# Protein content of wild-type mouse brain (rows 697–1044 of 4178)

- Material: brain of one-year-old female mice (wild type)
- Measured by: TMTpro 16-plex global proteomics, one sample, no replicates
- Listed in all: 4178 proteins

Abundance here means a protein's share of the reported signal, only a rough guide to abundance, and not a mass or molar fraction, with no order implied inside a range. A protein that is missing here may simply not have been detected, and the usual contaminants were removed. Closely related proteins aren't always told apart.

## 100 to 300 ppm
- Aass – Alpha-aminoadipic semialdehyde synthase, mitochondrial
- Abcb8 – Mitochondrial potassium channel ATP-binding subunit
- Abce1 – ATP-binding cassette sub-family E member 1
- Abi1 – Abl interactor 1
- Acad9 – Complex I assembly factor ACAD9, mitochondrial
- Acot2 – Acyl-coenzyme A thioesterase 2, mitochondrial
- Acot9 – Acyl-coenzyme A thioesterase 9, mitochondrial
- Actr1b – Beta-centractin
- Adam23 – Disintegrin and metalloproteinase domain-containing protein 23
- Adrm1 – Proteasomal ubiquitin receptor ADRM1
- Adss1 – Adenylosuccinate synthetase isozyme 1
- Adss2 – Adenylosuccinate synthetase isozyme 2
- Akap12 – A-kinase anchor protein 12
- Akap5 – A-kinase anchor protein 5
- Akr7a2 – Aflatoxin B1 aldehyde reductase member 2
- Alcam – CD166 antigen
- Aldh3a2 – Aldehyde dehydrogenase family 3 member A2
- Aldh9a1 – 4-trimethylaminobutyraldehyde dehydrogenase
- Ank3 – Ankyrin-3
- Ap1g1 – AP-1 complex subunit gamma-1
- Ap2s1 – AP-2 complex subunit sigma
- Apoa4 – Apolipoprotein A-IV
- Arfgap1 – ADP-ribosylation factor GTPase-activating protein 1
- Arhgap1 – Rho GTPase-activating protein 1
- Arl3 – ADP-ribosylation factor-like protein 3
- Atp1b3 – Sodium/potassium-transporting ATPase subunit beta-3
- Atp5mg – ATP synthase F(0) complex subunit g, mitochondrial
- Atxn10 – Ataxin-10
- Baiap2 – BAR/IMD domain-containing adapter protein 2
- Bcap31 – B-cell receptor-associated protein 31
- Bcas1 – Breast carcinoma-amplified sequence 1 homolog
- Blmh – Bleomycin hydrolase
- Blvrb – Flavin reductase (NADPH)
- Bphl – Serine hydrolase BPHL
- Bpnt1 – 3'(2'),5'-bisphosphate nucleotidase 1
- Brk1 – Protein BRICK1
- Bsg – Basigin
- Bzw1 – eIF5-mimic protein 2
- Ca8 – Carbonic anhydrase-related protein
- Cab39 – Calcium-binding protein 39
- Cadm2 – Cell adhesion molecule 2
- Cask – Peripheral plasma membrane protein CASK
- Cd47 – Leukocyte surface antigen CD47
- Cdc37 – Hsp90 co-chaperone Cdc37
- Cdh13 – Cadherin-13
- Cdh2 – Cadherin-2
- Cdk5 – Cyclin-dependent kinase 5
- Cds2 – Phosphatidate cytidylyltransferase 2
- Cdv3 – Protein CDV3
- Celf2 – CUGBP Elav-like family member 2
- Cenpv – Centromere protein V
- Clasp2 – CLIP-associating protein 2
- Clip1 – CAP-Gly domain-containing linker protein 1
- Clu – Clusterin
- Clybl – Citramalyl-CoA lyase, mitochondrial
- Cmpk1 – UMP-CMP kinase
- Cnrip1 – CB1 cannabinoid receptor-interacting protein 1
- Cntnap1 – Contactin-associated protein 1
- Cntnap2 – Contactin-associated protein-like 2
- Copb1 – Coatomer subunit beta
- Copb2 – Coatomer subunit beta'
- Cops2 – COP9 signalosome complex subunit 2
- Cox7c – Cytochrome c oxidase subunit 7C, mitochondrial
- Cp – Ceruloplasmin
- Cpt2 – Carnitine O-palmitoyltransferase 2, mitochondrial
- Crat – Carnitine O-acetyltransferase
- Crk – Adapter molecule crk
- Cryab – Alpha-crystallin B chain
- Csde1 – Cold shock domain-containing protein E1
- Ctnna2 – Catenin alpha-2
- Ctnnd2 – Catenin delta-2
- Ctsb – Cathepsin B
- Cul3 – Cullin-3
- Cyb5r3 – NADH-cytochrome b5 reductase 3
- Dbnl – Drebrin-like protein
- Dbt – Lipoamide acyltransferase component of branched-chain alpha-keto acid dehydrogenase complex, mitochondrial
- Dcps – m7GpppX diphosphatase
- Decr1 – 2,4-dienoyl-CoA reductase [(3E)-enoyl-CoA-producing], mitochondrial
- Dhx9 – ATP-dependent RNA helicase A
- Dlg1 – Disks large homolog 1
- Dnaja1 – DnaJ homolog subfamily A member 1
- Dnm2 – Dynamin-2
- Dsp – Desmoplakin
- Dtd1 – D-aminoacyl-tRNA deacylase 1
- Dync1li2 – Cytoplasmic dynein 1 light intermediate chain 2
- Eci1 – Enoyl-CoA delta isomerase 1, mitochondrial
- Eef1b – Elongation factor 1-beta
- Eef1d – Elongation factor 1-delta
- Efhd2 – EF-hand domain-containing protein D2
- Ehd3 – EH domain-containing protein 3
- Eif2s1 – Eukaryotic translation initiation factor 2 subunit 1
- Eif2s2 – Eukaryotic translation initiation factor 2 subunit 2
- Eif4a2 – Eukaryotic initiation factor 4A-II
- Eif5a – Eukaryotic translation initiation factor 5A-1
- Elavl1 – ELAV-like protein 1
- Elob – Elongin-B
- Ensa – Alpha-endosulfine
- Erlin2 – Erlin-2
- Erp29 – Endoplasmic reticulum resident protein 29
- Esd – S-formylglutathione hydrolase
- Esyt1 – Extended synaptotagmin-1
- Ezr – Ezrin
- Fahd2a – Oxaloacetate tautomerase Fahd2a, mitochondrial
- Fbxo2 – F-box only protein 2
- Fdps – Farnesyl pyrophosphate synthase
- Fermt2 – Fermitin family homolog 2
- Fn1 – Fibronectin
- Gabarapl2 – Gamma-aminobutyric acid receptor-associated protein-like 2
- Gad1 – Glutamate decarboxylase 1
- Ganab – Neutral alpha-glucosidase AB
- Gart – Trifunctional purine biosynthetic protein adenosine-3
- Gclc – Glutamate--cysteine ligase catalytic subunit
- Gcn1 – Stalled ribosome sensor GCN1
- Glg1 – Golgi apparatus protein 1
- Glo1 – Lactoylglutathione lyase
- Glrx3 – Glutaredoxin-3
- Gltp – Glycolipid transfer protein
- Gmfb – Glia maturation factor beta
- Gmps – GMP synthase [glutamine-hydrolyzing]
- Gna13 – Guanine nucleotide-binding protein subunit alpha-13
- Gng12 – Guanine nucleotide-binding protein G(I)/G(S)/G(O) subunit gamma-12
- Gng2 – Guanine nucleotide-binding protein G(I)/G(S)/G(O) subunit gamma-2
- Gprin1 – G protein-regulated inducer of neurite outgrowth 1
- Gps1 – COP9 signalosome complex subunit 1
- Grpel1 – GrpE protein homolog 1, mitochondrial
- Gsn – Gelsolin
- Gsta4 – Glutathione S-transferase A4
- Gucy1b1 – Guanylate cyclase soluble subunit beta-1
- H1-2 – Histone H1.2
- Hadh – Hydroxyacyl-coenzyme A dehydrogenase, mitochondrial
- Hagh – Hydroxyacylglutathione hydrolase, mitochondrial
- Hapln1 – Hyaluronan and proteoglycan link protein 1
- Hdgf – Hepatoma-derived growth factor
- Hdgfl2 – Hepatoma-derived growth factor-related protein 2
- Hdhd2 – Haloacid dehalogenase-like hydrolase domain-containing protein 2
- Hdlbp – Vigilin
- Hexb – Beta-hexosaminidase subunit beta
- Hibadh – 3-hydroxyisobutyrate dehydrogenase, mitochondrial
- Hint1 – Adenosine 5'-monophosphoramidase HINT1
- Hmgcl – Hydroxymethylglutaryl-CoA lyase, mitochondrial
- Hnrnpa0 – Heterogeneous nuclear ribonucleoprotein A0
- Hnrnpa1 – Heterogeneous nuclear ribonucleoprotein A1
- Hnrnpf – Heterogeneous nuclear ribonucleoprotein F
- Hras – GTPase HRas
- Hsd17b10 – 3-hydroxyacyl-CoA dehydrogenase type-2
- Hsd17b4 – Peroxisomal multifunctional enzyme type 2
- Hspa1a – Heat shock 70 kDa protein 1A
- Ilf2 – Interleukin enhancer-binding factor 2
- Impa1 – Inositol monophosphatase 1
- Inpp1 – Inositol polyphosphate 1-phosphatase
- Ipo5 – Importin-5
- Iqsec1 – IQ motif and SEC7 domain-containing protein 1
- Isoc2a – Isochorismatase domain-containing protein 2A
- Itpa – Inosine triphosphate pyrophosphatase
- Kcnab2 – Voltage-gated potassium channel subunit beta-2
- Khdrbs1 – KH domain-containing, RNA-binding, signal transduction-associated protein 1
- Kif2a – Kinesin-like protein KIF2A
- Klc1 – Kinesin light chain 1
- Kpna3 – Importin subunit alpha-4
- L1cam – Neural cell adhesion molecule L1
- Lama2 – Laminin subunit alpha-2
- Lancl2 – LanC-like protein 2
- Lars1 – Leucine--tRNA ligase, cytoplasmic
- Lgalsl – Galectin-related protein
- Lrrc59 – Leucine-rich repeat-containing protein 59
- Lsamp – Limbic system-associated membrane protein
- Ly6h – Lymphocyte antigen 6H
- Macroh2a1 – Core histone macro-H2A.1
- Map2k2 – Dual specificity mitogen-activated protein kinase kinase 2
- Map2k4 – Dual specificity mitogen-activated protein kinase kinase 4
- Mccc2 – Methylcrotonoyl-CoA carboxylase beta chain, mitochondrial
- Me3 – NADP-dependent malic enzyme, mitochondrial
- Mif – Macrophage migration inhibitory factor
- Mmut – Methylmalonyl-CoA mutase, mitochondrial
- Mpc2 – Mitochondrial pyruvate carrier 2
- Mpp1 – 55 kDa erythrocyte membrane protein
- Mrpl12 – Large ribosomal subunit protein bL12m
- Mthfd1l – Monofunctional C1-tetrahydrofolate synthase, mitochondrial
- Mtpn – Myotrophin
- Mylk – Myosin light chain kinase, smooth muscle
- Myo18a – Unconventional myosin-XVIIIa
- Myo1b – Unconventional myosin-Ib
- Nampt – Nicotinamide phosphoribosyltransferase
- Nap1l4 – Nucleosome assembly protein 1-like 4
- Naxd – ATP-dependent (S)-NAD(P)H-hydrate dehydratase
- Naxe – NAD(P)H-hydrate epimerase
- Ncan – Neurocan core protein
- Nceh1 – Neutral cholesterol ester hydrolase 1
- Ndufb10 – NADH dehydrogenase [ubiquinone] 1 beta subcomplex subunit 10
- Ndufb7 – NADH dehydrogenase [ubiquinone] 1 beta subcomplex subunit 7
- Ndufc2 – NADH dehydrogenase [ubiquinone] 1 subunit C2
- Ndufs5 – NADH dehydrogenase [ubiquinone] iron-sulfur protein 5
- Ndufs7 – NADH dehydrogenase [ubiquinone] iron-sulfur protein 7, mitochondrial
- Ndufv3 – NADH dehydrogenase [ubiquinone] flavoprotein 3, mitochondrial
- Necap1 – Adaptin ear-binding coat-associated protein 1
- Nedd4 – E3 ubiquitin-protein ligase NEDD4
- Negr1 – Neuronal growth regulator 1
- Nherf1 – Na(+)/H(+) exchange regulatory cofactor NHE-RF1
- Nipsnap1 – Protein NipSnap homolog 1
- Nme2 – Nucleoside diphosphate kinase B
- Nomo1 – BOS complex subunit NOMO1
- Nono – Non-POU domain-containing octamer-binding protein
- Nsfl1c – NSFL1 cofactor p47
- Nudc – Nuclear migration protein nudC
- Ogt – UDP-N-acetylglucosamine--peptide N-acetylglucosaminyltransferase 110 kDa subunit
- Pa2g4 – Proliferation-associated protein 2G4
- Padi2 – Protein-arginine deiminase type-2
- Pak2 – Serine/threonine-protein kinase PAK 2
- Pbdc1 – Protein PBDC1
- Pcbp2 – Poly(rC)-binding protein 2
- Pcp4 – Calmodulin regulator protein PCP4
- Pdhx – Pyruvate dehydrogenase protein X component, mitochondrial
- Pdxp – Chronophin
- Pea15 – Astrocytic phosphoprotein PEA-15
- Pgp – Glycerol-3-phosphate phosphatase
- Phyhipl – Phytanoyl-CoA hydroxylase-interacting protein-like
- Pi4ka – Phosphatidylinositol 4-kinase alpha
- Pip5k1c – Phosphatidylinositol 4-phosphate 5-kinase type-1 gamma
- Plpbp – Pyridoxal phosphate homeostasis protein
- Pls3 – Plastin-3
- Ppa2 – Inorganic pyrophosphatase 2, mitochondrial
- Ppif – Peptidyl-prolyl cis-trans isomerase F, mitochondrial
- Ppp1r12a – Protein phosphatase 1 regulatory subunit 12A
- Ppp2r2a – Serine/threonine-protein phosphatase 2A 55 kDa regulatory subunit B alpha isoform
- Ppp2r5c – Serine/threonine-protein phosphatase 2A 56 kDa regulatory subunit gamma isoform
- Prkar1a – cAMP-dependent protein kinase type I-alpha regulatory subunit
- Prkce – Protein kinase C epsilon type
- Prmt1 – Protein arginine N-methyltransferase 1
- Prpf8 – Pre-mRNA-processing-splicing factor 8
- Prps2 – Ribose-phosphate pyrophosphokinase 2
- Psma2 – Proteasome subunit alpha type-2
- Psma5 – Proteasome subunit alpha type-5
- Psmc1 – 26S proteasome regulatory subunit 4
- Psmc5 – 26S proteasome regulatory subunit 8
- Psmd12 – 26S proteasome non-ATPase regulatory subunit 12
- Psmd3 – 26S proteasome non-ATPase regulatory subunit 3
- Psme1 – Proteasome activator complex subunit 1
- Pspc1 – Paraspeckle component 1
- Ptges3 – Prostaglandin E synthase 3
- Ptms – Parathymosin
- Purb – Transcriptional regulator protein Pur-beta
- Rab18 – Ras-related protein Rab-18
- Rab5c – Ras-related protein Rab-5C
- Rabggta – Geranylgeranyl transferase type-2 subunit alpha
- Rad23b – UV excision repair protein RAD23 homolog B
- Rala – Ras-related protein Ral-A
- Ranbp1 – Ran-specific GTPase-activating protein
- Ranbp2 – E3 SUMO-protein ligase RanBP2
- Rangap1 – Ran GTPase-activating protein 1
- Rars1 – Arginine--tRNA ligase, cytoplasmic
- Rcn2 – Reticulocalbin-2
- Rgs7 – Regulator of G-protein signaling 7
- Rhoa – Transforming protein RhoA
- Rhog – Rho-related GTP-binding protein RhoG
- Rock2 – Rho-associated protein kinase 2
- Rph3a – Rabphilin-3A
- Rpl10a – Large ribosomal subunit protein uL1
- Rpl31 – Large ribosomal subunit protein eL31
- Rpl5 – Large ribosomal subunit protein uL18
- Rpl9 – Large ribosomal subunit protein uL6
- Rpn2 – Dolichyl-diphosphooligosaccharide--protein glycosyltransferase subunit 2
- Rps10 – Small ribosomal subunit protein eS10
- Rps13 – Small ribosomal subunit protein uS15
- Rps16 – Small ribosomal subunit protein uS9
- Rps19 – Small ribosomal subunit protein eS19
- Rps3a – Small ribosomal subunit protein eS1
- Rps6ka3 – Ribosomal protein S6 kinase alpha-3
- Rps7 – Small ribosomal subunit protein eS7
- Rps9 – Small ribosomal subunit protein uS4
- Rpsa – Small ribosomal subunit protein uS2
- Rsu1 – Ras suppressor protein 1
- Rtn3 – Reticulon-3
- RTRAF – RNA transcription, translation and transport factor protein
- Ruvbl1 – RuvB-like 1
- Sacm1l – Phosphatidylinositol-3-phosphatase SAC1
- Sar1b – Small COPII coat GTPase SAR1B
- Sccpdh – Saccharopine dehydrogenase-like oxidoreductase
- Sec14l2 – SEC14-like protein 2
- Septin2 – Septin-2
- Set – Protein SET
- Sf3b3 – Splicing factor 3B subunit 3
- Sfxn1 – Sideroflexin-1
- Sgip1 – SH3-containing GRB2-like protein 3-interacting protein 1
- Sgta – Small glutamine-rich tetratricopeptide repeat-containing protein alpha
- Sh3bgrl3 – SH3 domain-binding glutamic acid-rich-like protein 3
- Sh3gl3 – Endophilin-A3
- Sh3glb2 – Endophilin-B2
- Slc12a2 – Solute carrier family 12 member 2
- Slc1a4 – Neutral amino acid transporter A
- Slc25a1 – Tricarboxylate transport protein, mitochondrial
- Slc2a1 – Solute carrier family 2, facilitated glucose transporter member 1
- Slc2a3 – Solute carrier family 2, facilitated glucose transporter member 3
- Slc4a1 – Band 3 anion transport protein
- Smarcc2 – SWI/SNF complex subunit SMARCC2
- Snap47 – Synaptosomal-associated protein 47
- Snrnp200 – U5 small nuclear ribonucleoprotein 200 kDa helicase
- Snrnp70 – U1 small nuclear ribonucleoprotein 70 kDa
- Snta1 – Alpha-1-syntrophin
- Snx2 – Sorting nexin-2
- Snx3 – Sorting nexin-3
- Snx6 – Sorting nexin-6
- Sorbs1 – Sorbin and SH3 domain-containing protein 1
- Sorbs2 – Sorbin and SH3 domain-containing protein 2
- Sparcl1 – SPARC-like protein 1
- Spr – Sepiapterin reductase
- Srsf1 – Serine/arginine-rich splicing factor 1
- Srsf3 – Serine/arginine-rich splicing factor 3
- Strap – Serine-threonine kinase receptor-associated protein
- Suclg2 – Succinate--CoA ligase [GDP-forming] subunit beta, mitochondrial
- Syne1 – Nesprin-1
- Syngr1 – Synaptogyrin-1
- Synpo – Synaptopodin
- Syt2 – Synaptotagmin-2
- Tagln2 – Transgelin-2
- Tceal5 – Transcription elongation factor A protein-like 5
- Tecr – Very-long-chain enoyl-CoA reductase
- Tgm2 – Protein-glutamine gamma-glutamyltransferase 2
- Thbs1 – Thrombospondin-1
- Them4 – Acyl-coenzyme A thioesterase THEM4
- Timm44 – Mitochondrial import inner membrane translocase subunit TIM44
- Tjp1 – Tight junction protein 1
- Tnpo1 – Transportin-1
- Top2b – DNA topoisomerase 2-beta
- Tpr – Nucleoprotein TPR
- Trap1 – Heat shock protein 75 kDa, mitochondrial
- Trim28 – Transcription intermediary factor 1-beta
- Tst – Thiosulfate sulfurtransferase
- Txn – Thioredoxin
- Txnrd1 – Thioredoxin reductase 1, cytoplasmic
- Uba2 – SUMO-activating enzyme subunit 2
- Uba3 – NEDD8-activating enzyme E1 catalytic subunit
- Ubap2l – Ubiquitin-associated protein 2-like
- Ube2l3 – Ubiquitin-conjugating enzyme E2 L3
- Ube2m – NEDD8-conjugating enzyme Ubc12
- Ubr4 – E3 ubiquitin-protein ligase UBR4
- Uggt1 – UDP-glucose:glycoprotein glucosyltransferase 1
- Uqcrh – Cytochrome b-c1 complex subunit 6, mitochondrial
- Uso1 – General vesicular transport factor p115
- Usp14 – Ubiquitin carboxyl-terminal hydrolase 14
- Usp9x – Ubiquitin carboxyl-terminal hydrolase 9X
- Vamp1 – Vesicle-associated membrane protein 1
- Vapa – Vesicle-associated membrane protein-associated protein A
- Vars1 – Valine--tRNA ligase
- Vat1 – Synaptic vesicle membrane protein VAT-1 homolog
- Vwa5a – von Willebrand factor A domain-containing protein 5A
- Wdr37 – WD repeat-containing protein 37
- Xpnpep1 – Xaa-Pro aminopeptidase 1
- Xpo1 – Exportin-1